Title: Polar metabolites (positive ion mode) in human iPSC-derived forebrain neurons: fragile X syndrome versus isogenic control

Fragile X syndrome is caused by a CGG repeat expansion in FMR1 that silences the gene and removes its product FMRP, an RNA-binding protein that regulates translation in neurons. Here forebrain excitatory neurons were derived from a male fragile X iPSC line and from a CRISPR-edited isogenic control line, then matured for four weeks. Cell pellets were profiled by HILIC mass spectrometry in positive ion mode.

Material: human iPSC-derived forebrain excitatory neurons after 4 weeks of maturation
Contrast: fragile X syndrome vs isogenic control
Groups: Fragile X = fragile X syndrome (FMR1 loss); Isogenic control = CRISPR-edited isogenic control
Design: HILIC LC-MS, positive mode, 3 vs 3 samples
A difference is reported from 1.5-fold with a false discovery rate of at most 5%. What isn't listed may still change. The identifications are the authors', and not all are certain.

Of 78 compounds compared, 8 were higher and 15 lower in “Fragile X” than in “Isogenic control”.

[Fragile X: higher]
name,fold change
Acetylcholine,6.4-fold
3-Dehydroxycarnitine,6-fold
Homocysteine thiolactone,4.1-fold
Hypotaurine,2.8-fold
N-Acetylasparagine,2.2-fold
N-Acetylneuraminic acid,2.2-fold
Glutamine,1.9-fold
Galactosamine or Mannosamine,1.6-fold

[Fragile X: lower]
metabolite,fold change
N-Acetylserotonin,12-fold
Kynurenine,6-fold
Dimethylarginine,2.8-fold
Hypoxanthine,2.5-fold
Ophthalmic acid,2.2-fold
Cystathionine,2.2-fold
1-Methylnicotinamide,2.1-fold
4-Guanidinobutanoic acid,2-fold
N-Acetylgalactosamine,2-fold
Betaine,1.9-fold
Adenine,1.8-fold
Ornithine,1.6-fold
S-Adenosylmethionine,1.6-fold
"N6,N6,N6-Trimethyllysine",1.5-fold
S-Adenosylhomocysteine,1.5-fold

Glutamine is higher in fragile X neurons, which fits reduced conversion of glutamine to glutamate by glutaminase. Tryptophan-pathway products kynurenine and N-acetylserotonin are lower, and so are the methylation metabolites S-adenosylmethionine and S-adenosylhomocysteine, while acetylcholine is higher. Each genotype is a single cell line, so some differences may reflect the lines rather than FMRP loss alone.